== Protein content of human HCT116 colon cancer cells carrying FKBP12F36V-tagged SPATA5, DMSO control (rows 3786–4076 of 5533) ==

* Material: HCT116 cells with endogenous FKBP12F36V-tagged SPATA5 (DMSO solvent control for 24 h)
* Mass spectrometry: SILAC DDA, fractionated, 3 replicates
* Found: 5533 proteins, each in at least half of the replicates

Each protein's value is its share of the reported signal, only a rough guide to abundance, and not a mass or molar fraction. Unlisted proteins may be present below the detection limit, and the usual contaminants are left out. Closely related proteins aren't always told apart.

3786. SNTB2  9.4 ppm
3787. TANC1  9.4 ppm
3788. NQO2  9.4 ppm
3789. EIF4EBP2  9.4 ppm
3790. MED20  9.4 ppm
3791. EAF1  9.4 ppm, found in 2 of 3
3792. FAM210A  9.4 ppm
3793. MKKS  9.4 ppm
3794. C1D  9.4 ppm
3795. ACSL1  9.3 ppm, found in 2 of 3
3796. FCF1  9.3 ppm
3797. RAB4A  9.3 ppm
3798. ARVCF  9.3 ppm
3799. BBC3  9.3 ppm
3800. TJAP1  9.3 ppm, found in 2 of 3
3801. INPPL1  9.3 ppm
3802. POU2F1/POU2F3  9.3 ppm
3803. ARF6  9.3 ppm
3804. PFKFB3  9.3 ppm, found in 2 of 3
3805. INTS9  9.3 ppm
3806. VPS33A  9.3 ppm
3807. NUMB  9.3 ppm, found in 2 of 3
3808. TP53RK  9.3 ppm
3809. RIOK3  9.3 ppm
3810. RNASEH2B  9.3 ppm
3811. SLC20A2  9.2 ppm
3812. MEAF6  9.2 ppm
3813. MED27  9.2 ppm
3814. MED16  9.2 ppm
3815. CTTNBP2NL  9.2 ppm
3816. SHFL  9.2 ppm
3817. USP48  9.2 ppm
3818. CAMSAP3  9.2 ppm
3819. STARD3NL  9.1 ppm, found in 2 of 3
3820. APIP  9.1 ppm
3821. HERC4  9.1 ppm
3822. ASB6  9.1 ppm
3823. RAB23  9.1 ppm
3824. GSTZ1  9.1 ppm
3825. AIG1  9.1 ppm
3826. SPECC1L  9.1 ppm
3827. RSRC1  9.1 ppm
3828. QRSL1  9.1 ppm
3829. SLC27A1  9.1 ppm
3830. ARL2  9.1 ppm
3831. SLAIN2  9.1 ppm
3832. CHEK2  9.1 ppm
3833. ERCC3  9.1 ppm
3834. ALAS1  9.1 ppm
3835. HMMR  9.1 ppm
3836. TMEM126A  9 ppm
3837. RAB5B  9 ppm
3838. HDHD2  9 ppm
3839. FAS  9 ppm
3840. CEP170B  9 ppm
3841. HIKESHI  9 ppm
3842. CLN5  9 ppm
3843. RPUSD3  9 ppm
3844. TJP3  9 ppm, found in 2 of 3
3845. PSMG4  8.9 ppm
3846. NRF1  8.9 ppm
3847. SPAG5  8.9 ppm
3848. MEN1  8.9 ppm
3849. MOCS3  8.9 ppm
3850. EXOG  8.9 ppm
3851. MAEA  8.9 ppm
3852. GTF2A1  8.9 ppm
3853. MAX  8.9 ppm
3854. LDAH  8.9 ppm
3855. KNSTRN  8.9 ppm
3856. FIS1  8.9 ppm
3857. SHOC2  8.8 ppm
3858. TDP2  8.8 ppm
3859. MAP2K7  8.8 ppm
3860. TTI2  8.8 ppm
3861. POLR3D  8.8 ppm
3862. HINT3  8.8 ppm
3863. ATG16L1  8.8 ppm
3864. AURKB  8.8 ppm
3865. TBC1D9B  8.8 ppm
3866. RAP2C  8.8 ppm
3867. INIP  8.7 ppm
3868. FAH  8.7 ppm
3869. TBC1D5  8.7 ppm
3870. TMEM256  8.7 ppm
3871. PRPF38A  8.7 ppm
3872. SUSD2  8.7 ppm
3873. CNNM4  8.7 ppm, found in 2 of 3
3874. LGALSL  8.7 ppm
3875. SLMAP  8.7 ppm
3876. UBR1  8.7 ppm
3877. CCNL1  8.7 ppm
3878. TMEM87A  8.7 ppm
3879. DST  8.7 ppm
3880. INTS6  8.7 ppm
3881. CHLSN  8.6 ppm
3882. VAMP7  8.6 ppm
3883. LAMB2  8.6 ppm
3884. COX7B  8.6 ppm
3885. SYNE2  8.6 ppm
3886. ELP2  8.6 ppm
3887. SDF2  8.6 ppm
3888. GSK3B  8.6 ppm
3889. ADD3  8.6 ppm
3890. QKI  8.6 ppm
3891. AGPAT4  8.6 ppm, found in 2 of 3
3892. ITSN2  8.6 ppm
3893. BIN3  8.6 ppm
3894. P4HA2  8.6 ppm
3895. MED21  8.6 ppm
3896. BCAM  8.6 ppm
3897. MGST1  8.6 ppm
3898. BUB1B  8.6 ppm
3899. SLU7  8.6 ppm
3900. MED14  8.5 ppm
3901. ZNF385A  8.5 ppm
3902. CBR4  8.5 ppm
3903. CHMP7  8.5 ppm
3904. GABPA  8.5 ppm
3905. MLST8  8.5 ppm
3906. TOMM6  8.5 ppm, found in 2 of 3
3907. CRYBG1  8.5 ppm, found in 2 of 3
3908. DCAF16  8.5 ppm
3909. STX4  8.4 ppm
3910. HECTD4  8.4 ppm, found in 2 of 3
3911. TMTC3  8.4 ppm
3912. TIMM21  8.4 ppm
3913. C5orf24  8.4 ppm
3914. TAP1  8.4 ppm
3915. RAB12  8.4 ppm
3916. CDC37L1  8.4 ppm
3917. FYCO1  8.4 ppm, found in 2 of 3
3918. TTF2  8.4 ppm
3919. CHD1  8.4 ppm
3920. MCCC1  8.4 ppm
3921. RAVER2  8.3 ppm
3922. PSMG3  8.3 ppm
3923. TAOK1  8.3 ppm
3924. ECE1  8.3 ppm
3925. RBBP9  8.3 ppm
3926. MRTFB  8.3 ppm
3927. KTI12  8.3 ppm
3928. RALBP1  8.3 ppm
3929. CCNH  8.3 ppm
3930. DCTD  8.3 ppm
3931. ATG7  8.3 ppm
3932. ASF1A  8.3 ppm
3933. CPVL  8.3 ppm
3934. ARMC1  8.3 ppm
3935. OXLD1  8.2 ppm
3936. HSCB  8.2 ppm
3937. PABIR2  8.2 ppm
3938. EHHADH  8.2 ppm
3939. CD47  8.2 ppm
3940. POLR2M  8.1 ppm
3941. LGALS7  8.1 ppm, found in 2 of 3
3942. PALM  8.1 ppm
3943. DCAF8  8.1 ppm
3944. GEMIN6  8.1 ppm
3945. BDH1  8.1 ppm
3946. CHAF1A  8.1 ppm
3947. DHX33  8.1 ppm
3948. CYP2S1  8.1 ppm
3949. NAF1  8 ppm
3950. EEFSEC  8 ppm
3951. PCLAF  8 ppm
3952. RSBN1  8 ppm, found in 2 of 3
3953. VPS16  8 ppm
3954. CDKN2AIP  8 ppm, found in 2 of 3
3955. TMEM230  8 ppm
3956. RIC8A  8 ppm
3957. GPATCH8  8 ppm
3958. FAM83G  8 ppm
3959. PUDP  7.9 ppm
3960. TEAD3  7.9 ppm
3961. MID1  7.9 ppm
3962. PDCD2  7.9 ppm
3963. GNPDA2  7.9 ppm
3964. RBMX2  7.9 ppm
3965. CYP4F11  7.8 ppm
3966. YIPF4  7.8 ppm
3967. MMACHC  7.8 ppm
3968. EXOC2  7.8 ppm
3969. CKS1B  7.8 ppm
3970. SPRYD7  7.8 ppm
3971. UBE2R2  7.8 ppm
3972. SIL1  7.8 ppm
3973. ZNF687  7.8 ppm
3974. LIAS  7.8 ppm
3975. CCDC32  7.8 ppm
3976. PRKAG1  7.7 ppm
3977. TRPM4  7.7 ppm
3978. NKTR  7.7 ppm
3979. FADS3  7.7 ppm
3980. MRPL20  7.7 ppm
3981. SAP130  7.7 ppm
3982. SIRT5  7.7 ppm
3983. HMCES  7.7 ppm
3984. GEMIN2  7.7 ppm
3985. CEBPB  7.7 ppm
3986. YIPF6  7.7 ppm
3987. SNX4  7.6 ppm
3988. NUF2  7.6 ppm, found in 2 of 3
3989. TRAFD1  7.6 ppm
3990. PNKP  7.6 ppm
3991. CALCOCO2  7.6 ppm
3992. SMYD3  7.6 ppm
3993. FOXRED1  7.6 ppm
3994. KAT7  7.6 ppm
3995. THOC5  7.6 ppm
3996. RABEPK  7.6 ppm
3997. SLC4A7  7.6 ppm
3998. SMG1  7.6 ppm
3999. RHPN2  7.6 ppm, found in 2 of 3
4000. NAA30  7.6 ppm
4001. USP13  7.6 ppm
4002. KDM2B  7.6 ppm, found in 2 of 3
4003. ATP2C1  7.5 ppm
4004. YIPF3  7.5 ppm
4005. SLC27A2  7.5 ppm
4006. PTP4A1  7.5 ppm, found in 2 of 3
4007. MON2  7.5 ppm
4008. TOM1  7.5 ppm
4009. TUBGCP3  7.5 ppm
4010. POLR3C  7.5 ppm
4011. MMAB  7.5 ppm
4012. RPAP1  7.5 ppm
4013. CRELD2  7.5 ppm
4014. KCMF1  7.5 ppm
4015. ANKRD40  7.5 ppm
4016. NADK2  7.5 ppm
4017. SMAD5/SMAD1  7.5 ppm
4018. COG8  7.5 ppm
4019. STX17  7.5 ppm, found in 2 of 3
4020. ARFGEF2  7.5 ppm
4021. PRR14L  7.4 ppm
4022. HABP4  7.4 ppm
4023. SIRT1  7.4 ppm
4024. BCKDK  7.4 ppm
4025. TAX1BP1  7.4 ppm
4026. BOLA1  7.4 ppm
4027. CSRP2  7.4 ppm
4028. NCK1  7.4 ppm
4029. NOPCHAP1  7.4 ppm
4030. RPS6KA4  7.4 ppm
4031. RPS6KA5  7.4 ppm
4032. MED22  7.4 ppm, found in 2 of 3
4033. POLR2G  7.4 ppm
4034. MFN2  7.4 ppm
4035. RP2  7.4 ppm, found in 2 of 3
4036. AURKA  7.4 ppm
4037. ANKMY2  7.3 ppm
4038. CAAP1  7.3 ppm
4039. RASA2  7.3 ppm, found in 2 of 3
4040. PCDH1  7.3 ppm
4041. GTF2H1  7.3 ppm
4042. GTF2A2  7.3 ppm, found in 2 of 3
4043. PDZD11  7.3 ppm
4044. PSTPIP2  7.3 ppm
4045. DHRS7B  7.3 ppm
4046. FLOT1  7.3 ppm
4047. CARS  7.3 ppm
4048. S100A8  7.3 ppm, found in 2 of 3
4049. ERI3  7.3 ppm
4050. NECAP1  7.3 ppm
4051. PALD1  7.3 ppm
4052. F3  7.3 ppm
4053. GUSB  7.3 ppm
4054. CLYBL  7.2 ppm
4055. CD276  7.2 ppm
4056. DHX57  7.2 ppm
4057. PRRC2B  7.2 ppm
4058. WFS1  7.2 ppm
4059. DNAJB14  7.2 ppm
4060. CCDC134  7.2 ppm
4061. ZNFX1  7.2 ppm
4062. CCDC90B  7.2 ppm
4063. STAM2  7.2 ppm
4064. TXNL4A  7.2 ppm
4065. RETREG3  7.2 ppm
4066. SMIM20  7.2 ppm
4067. COMMD10  7.2 ppm
4068. PPP1R12C  7.2 ppm
4069. ARL1  7.2 ppm
4070. NAXD  7.1 ppm
4071. MST1R  7.1 ppm
4072. TRADD  7.1 ppm
4073. PEX19  7.1 ppm
4074. ALG5  7.1 ppm
4075. CDCA8  7.1 ppm
4076. YEATS2  7.1 ppm, found in 2 of 3